Title: BOLA3, BolA-like protein 3, Homo sapiens

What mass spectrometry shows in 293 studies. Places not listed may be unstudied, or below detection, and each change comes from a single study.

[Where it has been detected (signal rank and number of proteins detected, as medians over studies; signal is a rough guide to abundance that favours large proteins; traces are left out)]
22Rv1 cells	rank 1700 of 6700 (3 studies, 1200 to 3200)
IMR-90 cells	rank 1900 of 7500 (1 study)
Kasumi-1 cells	rank 1200 of 3000 (1 study)
heart	rank 1600 of 4200 (1 study)
NCI-H292 cells	rank 2000 of 6000 (1 study)
A549 cells (Homo sapiens with Influenza A virus)	rank 2400 of 8600 (3 studies, 2300 to 3400)
NCI-H2030 cells	rank 2200 of 6200 (1 study)
interventricular septum	rank 2000 of 5400 (1 study)
Merkel cell carcinoma xenograft tumor (Homo sapiens with Mus musculus)	rank 2900 of 11000 (1 study)
MD55A3 cells	rank 2500 of 7700 (1 study)
pheochromocytoma cells	rank 1700 of 3600 (1 study)
VL-17A cells	rank 2300 of 6100 (1 study)
right atrium	rank 2100 of 5200 (2 studies, 1900 to 2400)
VCaP cells	rank 2500 of 7100 (1 study)
DAOY cells	rank 2500 of 7000 (1 study)
N/TERT-1 keratinocytes	rank 2500 of 6900 (1 study)
Huh7 cells (Homo sapiens with Severe acute respiratory syndrome coronavirus 2)	rank 2700 of 7600 (1 study)
lymphoma cell lines	rank 3000 of 9100 (1 study)
293T cells	rank 2800 of 7600 (1 study)
293T cells (Homo sapiens with Severe acute respiratory syndrome coronavirus 2)	rank 2800 of 7600 (1 study)
iPSC-derived astrocytes	rank 2500 of 6000 (2 studies, 1600 to 3400)
left atrium	rank 2500 of 5300 (1 study)
bone marrow plasma cells	rank 2600 of 5900 (1 study)
A549-ACE2 cells (Homo sapiens with Severe acute respiratory syndrome-related coronavirus)	rank 2600 of 5700 (1 study)
KMS-34 cells	rank 2400 of 4700 (1 study)
left ventricle	rank 2500 of 5000 (3 studies, 2400 to 3500)
jejunal enterocytes	rank 2700 of 6200 (1 study)
Calu-3 cells	rank 3000 of 7400 (1 study)
OMM2.3 cells	rank 2000 of 3300 (1 study)
SKOV3-IP1 cells	rank 2800 of 6300 (1 study)
umbilical vein endothelial cells	rank 2900 of 6500 (1 study)
SK-OV-3 cells	rank 2300 of 3900 (1 study)
valve interstitial cells	rank 3200 of 7600 (1 study)
renal proximal tubular epithelial cells (Homo sapiens with BK polyomavirus)	rank 2900 of 6400 (1 study)
TT cells	rank 3300 of 8100 (1 study)
imBMEP-A cells	rank 2200 of 3500 (1 study)
A2780 cells	rank 3200 of 7600 (2 studies)
Hep3B2.1-7 cells	rank 3000 of 6600 (1 study)
MCF7 cells	rank 3100 of 6900 (11 studies, middle half 2600 to 3600)
PANC-1 cells	rank 3400 of 8200 (2 studies, 3000 to 3800)
colon cancer cells	rank 2900 of 6100 (1 study)
HepG2 cells	rank 3300 of 7800 (11 studies, middle half 3100 to 3800)
hepatocytes	rank 2600 of 4800 (2 studies, 2600 to 2700)
renal proximal tubular epithelial cells	rank 3000 of 6400 (1 study)
BeWo b30 cells	rank 2200 of 3400 (1 study)
cancer cell lines	rank 3300 of 7300 (1 study)
SK-MEL-28 cells	rank 4000 of 11000 (1 study)
K562 cells	rank 3100 of 6500 (12 studies, middle half 2800 to 3900)
A549-hACE2 cells	rank 3200 of 6700 (1 study)
LNCaP cells	rank 3400 of 7700 (2 studies, 2200 to 4600)
PC-3 cells	rank 3400 of 7500 (4 studies, 2500 to 5800)
pancreatic cancer cells	rank 3100 of 6300 (1 study)
prostate cancer cells	rank 3600 of 8400 (2 studies, 3500 to 3800)
A549-hACE2 cells (Homo sapiens with Severe acute respiratory syndrome coronavirus 2)	rank 3300 of 6700 (1 study)
RKO cells	rank 3400 of 7100 (4 studies, 1900 to 4600)
BLM cells	rank 3500 of 7700 (1 study)
soleus muscle	rank 3100 of 5800 (1 study)
U2OS cells	rank 3600 of 8000 (5 studies, 3100 to 5600)
ERα-CALUX cells	rank 2800 of 4700 (1 study)
MDA-MB-231 cells	rank 3100 of 5900 (7 studies, 2200 to 4100)
A549-ACE2 cells (Homo sapiens with Severe acute respiratory syndrome coronavirus 2)	rank 3100 of 5700 (1 study)
Caco-2 cells (Homo sapiens with Severe acute respiratory syndrome coronavirus 2)	rank 3500 of 7400 (1 study)
SK-MEL-147 cells	rank 3700 of 8000 (1 study)
BT-474 cells	rank 3700 of 8000 (2 studies, 2100 to 5400)
K029A cells	rank 3400 of 6600 (1 study)
HCT116 cells	rank 3800 of 8100 (8 studies, middle half 3400 to 4600)
Huh7 cells (Homo sapiens with SARS coronavirus)	rank 3400 of 6500 (1 study)
gastric cancer cell lines	rank 3600 of 7500 (1 study)
KM12C cells	rank 3500 of 6800 (1 study)
SNU-423 cells	rank 3400 of 6600 (1 study)
Jurkat cells	rank 3700 of 7500 (3 studies, 1300 to 5100)
MM.1S cells	rank 3300 of 6100 (6 studies, 1900 to 5200)
testis	rank 3200 of 5700 (1 study)
Calu-3 cells (Homo sapiens with Severe acute respiratory syndrome coronavirus 2)	rank 3700 of 7500 (2 studies, 3400 to 4000)
osteosarcoma cells	rank 3600 of 7100 (1 study)
ovarian tumor	rank 4100 of 8900 (1 study)
SW480 cells	rank 3700 of 7400 (6 studies, 3600 to 5200)
OCI-AML2 cells	rank 2900 of 4400 (1 study)
Mast97 cells	rank 4100 of 8700 (1 study)
HEK293 cells	rank 3700 of 7000 (21 studies, middle half 2500 to 4000)
A549 cells	rank 3800 of 7400 (11 studies, middle half 3300 to 4000)
myocardium	rank 3400 of 6000 (1 study)
HT-1080 cells	rank 4200 of 8900 (1 study)
luminal progenitor cells	rank 3400 of 5800 (1 study)
prefrontal cortex	rank 4100 of 8500 (1 study)
fibroblasts	rank 3900 of 7600 (1 study)
WM239A cells	rank 3800 of 7200 (1 study)
T47D cells	rank 3700 of 6900 (1 study)
KM12SM cells	rank 3700 of 6700 (1 study)
LS174T cells	rank 3500 of 6000 (1 study)
GP2d cells	rank 3700 of 6700 (1 study)
embryonic stem cells	rank 4300 of 9000 (3 studies, 3200 to 4500)
Caco-2 cells	rank 3800 of 7100 (2 studies, 3600 to 4000)
SK-MEL-2 cells	rank 3700 of 6600 (1 study)
Huh7 cells	rank 3900 of 7400 (9 studies, middle half 2900 to 4000)
mammary xenograft tumor (Homo sapiens with Mus musculus)	rank 4100 of 8300 (1 study)
MRC-5 cells (Homo sapiens with Simian adenovirus Y25 with Severe acute respiratory syndrome coronavirus 2)	rank 3500 of 5900 (1 study)
pluripotent stem cells	rank 3400 of 5600 (1 study)
SK-N-BE(2)-C cells	rank 3100 of 4700 (1 study)
MRC-5 cells	rank 3600 of 5900 (1 study)
cerebral cortex	rank 3500 of 5600 (1 study)
KCNR cells	rank 4300 of 8700 (1 study)
SH-SY5Y cells	rank 4300 of 8700 (7 studies, 2100 to 5900)
dermal fibroblasts	rank 4000 of 7500 (2 studies, 3200 to 4800)
Huh7 cells (Homo sapiens with MERS coronavirus)	rank 3900 of 6900 (1 study)
MAST109 cells	rank 4400 of 8700 (1 study)
NCI-H1975 cells	rank 4200 of 7900 (1 study)
LPS141 cells	rank 3800 of 6600 (1 study)
OCI-Ly1 cells	rank 4200 of 7900 (1 study)
HAP1 cells	rank 3900 of 7100 (5 studies, 2900 to 4500)
pericytes (Homo sapiens with Severe acute respiratory syndrome coronavirus 2)	rank 3800 of 6500 (1 study)
U1 cells (Homo sapiens with Human immunodeficiency virus 1)	rank 3800 of 6400 (1 study)
GSC456 glioblastoma stem cells	rank 4000 of 7000 (1 study)
OPM-2 cells	rank 4300 of 8100 (1 study)
U937 cells	rank 3800 of 6400 (1 study)
iPSC-derived retinal pigment epithelium	rank 4100 of 7600 (1 study)
blastocyst	rank 3600 of 5800 (1 study)
T-ALL cells	rank 4100 of 7500 (1 study)
embryoid bodies	rank 4700 of 9500 (1 study)
SUM159PT cells	rank 3800 of 6400 (2 studies, 3300 to 4400)
colorectal tumor	rank 4800 of 10000 (1 study)
kidney tubulointerstitium	rank 3900 of 6800 (1 study)
T cells	rank 3500 of 5400 (1 study)
A549-ACE2 cells	rank 3700 of 6000 (2 studies, 3000 to 4400)
AML cells	rank 3900 of 6600 (1 study)
MIA PaCa-2 cells	rank 4000 of 6800 (5 studies, 1800 to 4800)
A375 cells	rank 3800 of 6200 (6 studies, 3200 to 4400)
A431 cells	rank 4300 of 8000 (2 studies, 4300 to 4400)
colon goblet cells	rank 4000 of 6800 (1 study)
HEK293T cells	rank 3800 of 6000 (14 studies, middle half 2900 to 4500)
microglia	rank 4200 of 7200 (1 study)
pericytes (Homo sapiens with Human immunodeficiency virus 1 with Severe acute respiratory syndrome coronavirus 2)	rank 3900 of 6500 (1 study)
HMC3 cells	rank 4400 of 8100 (2 studies, 4100 to 4700)
LP-1 cells	rank 4400 of 8100 (1 study)
DLD-1 cells	rank 4700 of 9300 (2 studies, 4200 to 5300)
EBC-1 cells	rank 4200 of 7100 (1 study)
HaCaT cells	rank 4500 of 8400 (3 studies, 4100 to 5000)
HL-60 cells	rank 3800 of 5700 (1 study)
iPSC-derived cardiomyocytes	rank 4600 of 8500 (2 studies, 3600 to 5600)
bone marrow mesenchymal stem cells	rank 4200 of 7100 (1 study)
pericytes	rank 4000 of 6500 (1 study)
primary hepatocytes	rank 3700 of 5400 (2 studies, 3300 to 4000)
SNU-C5 cells (Homo sapiens with Escherichia coli)	rank 4800 of 9100 (1 study)
SNU-C5 cells	rank 4500 of 8000 (1 study)
BE(2)-C cells	rank 4300 of 7400 (1 study)
SU.86.86 cells	rank 4500 of 7900 (1 study)
pancreatic neuroendocrine neoplasm	rank 4200 of 7000 (1 study)
HaCaT cells (Homo sapiens with Human alphaherpesvirus 1)	rank 4100 of 6600 (1 study)
SK-N-BE(2) cells	rank 4000 of 6000 (1 study)
H460 cells	rank 4100 of 6500 (1 study)
BT-549 cells	rank 4400 of 7200 (2 studies, 4300 to 4400)
foreskin fibroblasts	rank 4900 of 9000 (1 study)
SIG-M5 cells	rank 4000 of 5800 (1 study)
SW1463 cells	rank 4800 of 8600 (1 study)
glioblastoma cells	rank 4400 of 7200 (1 study)
PLB-985 cells	rank 4000 of 5900 (1 study)
giant cell tumor of bone cells	rank 4400 of 7000 (1 study)
mobilized peripheral blood CD34+ cells	rank 4800 of 8300 (1 study)
liver	rank 4500 of 7500 (2 studies, 4100 to 5000)
jejunal enteroids	rank 4300 of 6700 (1 study)
jejunal mucosa	rank 4300 of 6400 (1 study)
skin fibroblasts	rank 4600 of 7300 (2 studies, 3200 to 5900)
Ishikawa cells	rank 4400 of 6800 (1 study)
HMy2.C1R cells	rank 4700 of 7700 (1 study)
OVCAR-8 cells	rank 4300 of 6600 (1 study)
NCI-H929 cells	rank 4900 of 8500 (1 study)
SW620 cells	rank 4400 of 6800 (3 studies, 3500 to 5300)
colorectal cancer organoids	rank 4300 of 6400 (1 study)
OV231 cells	rank 4600 of 7200 (1 study)
LM2 cells	rank 4600 of 7400 (1 study)
fibroblasts (Homo sapiens with Human betaherpesvirus 5)	rank 4500 of 6900 (1 study)
2-cell embryo	rank 4200 of 6100 (1 study)
osteoblasts	rank 4500 of 7100 (1 study)
MCF10A cells	rank 4800 of 7800 (2 studies, 3200 to 6400)
iPSC-derived macrophages	rank 5200 of 9100 (1 study)
induced pluripotent stem cells	rank 5100 of 8700 (2 studies, 5000 to 5200)
EA.hy926 cells	rank 4900 of 7900 (2 studies, 4500 to 5300)
OVCAR-3 cells	rank 5200 of 8700 (2 studies, 4900 to 5400)
proximal tubular epithelial cells	rank 4400 of 6400 (1 study)
CD4+ T cells	rank 4900 of 7700 (1 study)
kidney tubular epithelial cells	rank 5400 of 9200 (1 study)
melanoma cells	rank 4900 of 7400 (1 study)
GAMG cells	rank 4900 of 7400 (1 study)
Ewing sarcoma cells	rank 4900 of 7300 (1 study)
endothelial colony forming cells	rank 5200 of 8300 (1 study)
leukemic stem/progenitor cells	rank 5100 of 7800 (1 study)
head and neck squamous cell carcinoma tumor	rank 5500 of 9200 (1 study)
THP-1 cells	rank 4900 of 7100 (1 study)
HT-29 cells	rank 5700 of 9400 (2 studies, 5200 to 6200)
HUVEC	rank 5200 of 7900 (2 studies, 4100 to 6400)
cholangiocytes	rank 5100 of 7500 (1 study)
RC-K8 cells	rank 5200 of 7800 (1 study)
KYSE-270 cells	rank 5400 of 8300 (1 study)
COR-L24 cells	rank 5500 of 8500 (1 study)
JJN-3 cells	rank 5500 of 8400 (1 study)
U-87 MG cells	rank 5300 of 7900 (2 studies, 5000 to 5600)
colon organoids	rank 5200 of 7500 (1 study)
LS180 cells	rank 6700 of 11000 (1 study)
PSN1 cells	rank 6100 of 8900 (1 study)
T-REx-293 cells	rank 6100 of 8900 (1 study)
lung	rank 6500 of 9800 (2 studies, 5900 to 7100)
MDA-MB-468 cells	rank 7000 of 11000 (1 study)
NCI-H660 cells	rank 6600 of 9500 (1 study)
1321N1 cells	rank 7200 of 11000 (1 study)

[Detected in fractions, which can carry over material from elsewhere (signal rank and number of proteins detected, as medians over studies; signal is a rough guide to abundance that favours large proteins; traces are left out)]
HEK293T cells, mitochondria	rank 530 of 2800 (1 study)

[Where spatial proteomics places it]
mitochondrion	U2OS cells, NCI-H1975 cells, NCI-H2009 cells, Flp-In 293 cells, MRC-5 cells, HEK293 cells, A549 cells

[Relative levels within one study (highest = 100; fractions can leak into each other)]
SK-BR-3 cells 100, LCC2 cells 84, HCC1569 cells 82, HCC1954 cells 75, down to HCC1187 cells 38
RKO cells 100, induced pluripotent stem cells 21, HT-29 cells 9
SH-4 cells 100, G-361 cells 74, SK-MEL-3 cells 68, SK-MEL-1 cells 64, down to RPMI-7951 cells 50
TT cells 100, SU.86.86 cells 41, COR-L24 cells 30, KYSE-270 cells 23
HepG2 cells 100, HLE cells 98, PLC/PRF/5 cells 90, HLF cells 90, down to PH5CH hepatocytes 31
NCI-H2030 cells 100, K562 cells 93, LPS141 cells 53, BLM cells 47, down to A431 cells 31
HepG2 cells 100, HLE cells 98, PLC/PRF/5 cells 90, HLF cells 89, down to PH5CH-LTm cells 24
fractions of MDA-MB-231 cells: motile vesicles 100, blebbisomes 39, large extracellular vesicles 31

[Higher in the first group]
22Rv1 prostate cancer cells vs benign RWPE-1 cells, both in MEM, in human 22Rv1 prostate cancer cells vs human RWPE-1 benign prostate epithelial cells: 1.9x (n=3)
PR8 wild-type influenza A virus infection vs mock, in human A549 cells: 1.7x (n=6)
PR8 virus with NS1 F103/M106 infection vs mock, in human A549 cells: 1.8x (n=6)
EBV infection (4 days) vs uninfected, in primary B cells isolated from human peripheral blood and cultured: 2x (n=3)
EBV infection (7 days) vs uninfected, in primary B cells isolated from human peripheral blood and cultured: 2.1x (n=3)
EBV infection (14 days) vs uninfected, in primary B cells isolated from human peripheral blood and cultured: 2.3x (n=3)
EBV infection (28 days) vs uninfected, in primary B cells isolated from human peripheral blood and cultured: 2.5x (n=3)
rosiglitazone vs solvent control, in adipocytes differentiated in culture from stromal vascular fraction cells of human subcutaneous adipose tissue: 2.3x (n=7)
orthochromatic stage vs polychromatophilic stage, in FACS-sorted erythroid cells from in vitro differentiation of human CD34+ hematopoietic stem and progenitor cells: 1.8x (n=4)
hypoxia (1% O2, 1 week) vs normoxia (21% O2), in human HEK293 wild-type cells: 1.6x (n=3)
HCMV infection (72 h) vs mock, in wild-type cells, in human HFF-1 foreskin fibroblasts: 2x (n=4)
HCMV infection (72 h) vs mock, in ZAP knockout cells, in human HFF-1 foreskin fibroblasts: 2.6x (n=4)
narciclasine (24 h) vs DMSO, in human HMC3 microglial cells: 1.9x (n=3)
replicative senescence vs proliferative cells, in human IMR90 lung fibroblasts: 1.7x (n=4)
day 2 vs day 0 of neuronal differentiation, in H9 human embryonic stem cells differentiating into induced neurons by NGN2 induction: 1.4x (n=2)
day 4 vs day 0 of neuronal differentiation, in H9 human embryonic stem cells differentiating into induced neurons by NGN2 induction: 1.6x (n=2)
passage 0 vs day 17 of differentiation, in human induced pluripotent stem cells differentiated into keratinocytes in culture: 1.9x (n=5)
day 17 of differentiation vs day 0 iPSCs, in human Ff-I01 iPSCs differentiated into hepatocyte-like cells in 2D culture: 1.9x (n=2)
palbociclib (7 days) vs DMSO, serum-free medium for the last 24 h, in human MDA-MB-231 breast cancer cells: 1.3x (n=3)
E14 (1 µM, 18 h) vs DMSO, in human MM.1S multiple myeloma cells: 1.7x (n=4)
wheldone (1 µM, 24 h) vs DMSO, in human OV231 ovarian cancer cells: 1.5x (n=3)
500 nM brequinar (7 days) vs DMSO, in human PaTu-8902 pancreatic cancer cells: 1.4x (n=3)
5 uM brequinar (7 days) vs DMSO, in human PaTu-8902 pancreatic cancer cells: 1.4x (n=3)
5 uM brequinar (24 h) vs DMSO, in human PaTu-8988T pancreatic cancer cells: 1.5x (n=3)
rosiglitazone vs DMSO (8 days), in in vitro differentiated human SGBS adipocytes: 1.5x (n=3)
10 µM TBBPS vs DMSO (8 days), in in vitro differentiated human SGBS adipocytes: 2.3x (n=4)
10 µM TCBPA vs DMSO (8 days), in in vitro differentiated human SGBS adipocytes: 1.7x (n=4)
10 µM TCBPS vs DMSO (8 days), in in vitro differentiated human SGBS adipocytes: 1.9x (n=4)
FT671 vs DMSO, undifferentiated, in human SH-SY5Y neuroblastoma cells: 1.6x (n=3)
differentiation for 10 days vs undifferentiated, wild type, in human SH-SY5Y neuroblastoma cells: 1.7x (n=3)
DON plus prostratin vs untreated, in human U937 promonocytic cells: 1.3x (n=3)
TBXT-inhibiting DARPin D4 vs control DARPin E3_5, both with non-targeting sgRNA, in human UM-Chor1 chordoma cells expressing Cas9: 1.7x (n=3)

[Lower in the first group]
14 days of differentiation (PBS) vs undifferentiated, in human neural stem cells differentiated in culture for 14 days vs human neural stem cells in culture: 1.8x (n=3)
embryoid body differentiation vs undifferentiated stem cells, in embryoid bodies differentiated from human HS980 embryonic stem cells vs human HS980 embryonic stem cells: 1.5x (n=3)
COX6B1 knockout vs wild type, in human HEK293 cells: 2.5x (n=3)
10-fold excess cysteine vs complete medium (24 h), in human HEK293T cells: 1.5x (n=4)
MG132 vs DMSO in complete medium, in human HEK293T cells: 1.9x (n=4)
MLN4924 vs DMSO in complete medium, in human HEK293T cells: 1.7x (n=4)
MG132 vs DMSO in cysteine-free medium, in human HEK293T cells: 1.8x (n=4)
elesclomol with CuCl2 vs vehicle (DMSO), in human HT-1080 fibrosarcoma cells: 1.3x (n=3)
day 8 vs day 0 of neuronal differentiation, in H9 human embryonic stem cells differentiating into induced neurons by NGN2 induction: 1.4x (n=2)
day 10 vs day 0 of neuronal differentiation, in H9 human embryonic stem cells differentiating into induced neurons by NGN2 induction: 1.4x (n=2)
day 12 vs day 0 of neuronal differentiation, in H9 human embryonic stem cells differentiating into induced neurons by NGN2 induction: 1.3x (n=2)
iPSC 201B7 vs parental dermal fibroblasts, in human induced pluripotent stem cells 201B7 vs human dermal fibroblasts HDF1388 in culture: 3.7x (n=3)
day 7 of neuronal differentiation vs undifferentiated iPSCs, in human KOLF2.1J iPSCs differentiated into neurons in culture: 2.2x (n=5)
day 10 of neuronal differentiation vs undifferentiated iPSCs, in human KOLF2.1J iPSCs differentiated into neurons in culture: 2.6x (n=5)
day 14 of neuronal differentiation vs undifferentiated iPSCs, in human KOLF2.1J iPSCs differentiated into neurons in culture: 2.7x (n=5)
day 21 of neuronal differentiation vs undifferentiated iPSCs, in human KOLF2.1J iPSCs differentiated into neurons in culture: 2.7x (n=5)
day 28 of neuronal differentiation vs undifferentiated iPSCs, in human KOLF2.1J iPSCs differentiated into neurons in culture: 4.3x (n=5)
A-83-01 vs no inhibitor, both with TGFb, in human LX2 hepatic stellate cells: 1.9x (n=3)
TGF-β1 vs untreated, in human LX-2 hepatic stellate cell line lysates: 1.8x (n=6)
radioresistant OE33R vs parental radiosensitive OE33P, in human OE33 oesophageal adenocarcinoma cells: 1.7x (n=4)
day 18 vs day 0 of neuronal induction, 2D culture, in human ReNcell neural stem cells differentiated into neurons: 1.9x (n=2)

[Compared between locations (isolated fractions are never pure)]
membrane/organelle fraction vs cytosol, resting cells, in Homo sapiens CD4+ T cells: 6.3x higher (n=3)
microsomes vs cell lysate, in human HEK293T cells expressing cleavable epitope-tagged SEC61b: 4.4x lower (n=3)
HepG2 cells vs PH5CH hepatocytes, in Homo sapiens: 3.2x higher (n=3)
HLE cells vs PH5CH hepatocytes, in Homo sapiens: 3x higher (n=3)
RKO cells vs iPSCs, in Homo sapiens: 4.6x higher (n=3)